== Lung lipids in female BALB/c mice four weeks after aerosol Mycobacterium tuberculosis infection versus uninfected controls ==

Female BALB/c mice were given a low aerosol dose of the virulent Mycobacterium tuberculosis strain H37Rv, and their lungs were collected four weeks later alongside lungs from uninfected mice. By this time the infection is established and granulomatous lesions rich in macrophages and lymphocytes are forming. Lipids were extracted with methanol and methyl tert-butyl ether and measured by reversed-phase LC-MS in negative ion mode. Features were extracted against a previously built atlas of mouse lung lipids.

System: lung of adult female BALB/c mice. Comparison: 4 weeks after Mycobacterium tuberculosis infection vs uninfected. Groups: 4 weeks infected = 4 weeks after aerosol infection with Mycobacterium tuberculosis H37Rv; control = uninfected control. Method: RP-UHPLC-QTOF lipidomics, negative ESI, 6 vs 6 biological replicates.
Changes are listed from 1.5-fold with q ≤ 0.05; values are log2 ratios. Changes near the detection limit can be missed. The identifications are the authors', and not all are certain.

Of 400 compounds compared, 46 were higher and 28 lower in “4 weeks infected” than in “control”.

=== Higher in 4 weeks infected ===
PC O-36:3  +2.5, 6/6 agree
HexCer 18:1;O2/16:0  +1.9, 6/6 agree
LPE 22:4  +1.5, 6/6 agree
PI 36:3  +1.4, 6/6 agree
PI 20:4_18:1  +1.4, 6/6 agree
PI 18:1_20:4  +1.4, 6/6 agree
PI 22:5_16:0  +1.4, 6/6 agree
PI 16:0_22:5  +1.4, 6/6 agree
PC O-34:2  +1.4, 6/6 agree
PI 16:0_20:4  +1.3, 6/6 agree
LPE 22:5  +1.1, 6/6 agree
LPE 20:4  +1.1, 6/6 agree
PI 18:0_18:2  +1.1, 6/6 agree
LPI 18:0  +1.1, 6/6 agree
PI 16:0_22:6  +1.0, 6/6 agree
LPE 22:6  +1.0, 6/6 agree
PI 18:0_20:4  +1.0, 6/6 agree
FA 12:2;O  +0.9, 6/6 agree
PC O-30:0  +0.9, 6/6 agree
PG 20:4_22:6  +0.9, 6/6 agree
BMP 20:4_22:6  +0.9, 6/6 agree
PI 18:0_22:6  +0.9, 6/6 agree
PI 18:0_22:5  +0.9, 6/6 agree
FA 13:0  +0.9, 6/6 agree
PG 22:6_22:6  +0.9, 6/6 agree
BMP 22:6_22:6  +0.9, 6/6 agree
HexCer 18:1;O2/24:1  +0.8, 6/6 agree
FA 14:0  +0.8, 6/6 agree
Cer 18:0;O2/16:0  +0.8, 6/6 agree
LPC 14:0  +0.8, 6/6 agree
PC 38:6  +0.8, 6/6 agree
LPC 16:1  +0.8, 6/6 agree
BMP 18:2_22:6  +0.7, 6/6 agree
PG 22:6_18:2  +0.7, 6/6 agree
PG 20:4_20:4  +0.7, 6/6 agree
FA 15:0  +0.7, 6/6 agree
PG 18:2_22:6  +0.7, 6/6 agree
MG 18:1  +0.7, 6/6 agree
LPC 20:2  +0.7, 6/6 agree
PC O-36:4  +0.7, 6/6 agree
HexCer 18:1;O2/22:0  +0.7, 6/6 agree
Cer 18:0;O2/24:1  +0.6, 6/6 agree
LPC 22:4  +0.6, 6/6 agree
PC O-18:1_16:0  +0.6, 6/6 agree
PI 16:0_18:2  +0.6, 6/6 agree
FA 20:4  +0.6, 6/6 agree

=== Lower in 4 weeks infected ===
DG 18:1_20:4  -1.1, 6/6 agree
DG 16:0_22:5  -1.1, 6/6 agree
DG 20:4_20:4  -1.1, 6/6 agree
DG 17:0_20:4  -1.0, 6/6 agree
DG 16:0_20:4  -1.0, 6/6 agree
DG 18:0_20:4  -1.0, 6/6 agree
DG 18:2_18:3  -0.9, 6/6 agree
DG 18:0_22:6  -0.9, 6/6 agree
DG 18:2_18:2  -0.9, 6/6 agree
DG 16:0_22:6  -0.9, 6/6 agree
DG 18:1_18:3  -0.9, 6/6 agree
DG 18:0_20:3  -0.9, 6/6 agree
PC 42:1  -0.8, 6/6 agree
PE O-16:1_20:1 or PE P-16:0_20:1  -0.8, 6/6 agree
DG 18:1_20:3  -0.8, 6/6 agree
DG 18:1_18:2  -0.8, 6/6 agree
DG 16:0_20:3  -0.8, 6/6 agree
DG 16:0_22:4  -0.8, 6/6 agree
PE O-18:1_18:1 or PE P-18:0_18:1  -0.8, 6/6 agree
PE 18:1_O-16:1 or PE 18:1_P-16:0 or PE O-16:1_18:1 or PE P-16:0_18:1  -0.8, 6/6 agree
DG 18:1_22:6  -0.7, 6/6 agree
DG 18:2_22:6  -0.7, 6/6 agree
DG 18:1_22:4  -0.7, 6/6 agree
DG 16:0_18:3  -0.7, 6/6 agree
LPS 18:0  -0.7, 6/6 agree
DG 18:0_22:4  -0.6, 6/6 agree
DG 20:1_20:4  -0.6, 6/6 agree
DG 18:0_22:5  -0.6, 6/6 agree

Phosphatidylinositol species carrying arachidonate or other polyunsaturated chains rise about 2- to 2.7-fold, together with lysophosphatidylethanolamines, hexosylceramides and ether-linked phosphatidylcholines, while the lower side is dominated by diacylglycerols. PG and BMP of the same composition have identical mass and appear here as paired, indistinguishable rows; BMP is a marker of late endosomes and lysosomes. Infected lungs gain immune-cell infiltrate, so part of the difference may reflect a change in cell composition rather than altered lipid metabolism within the same cells.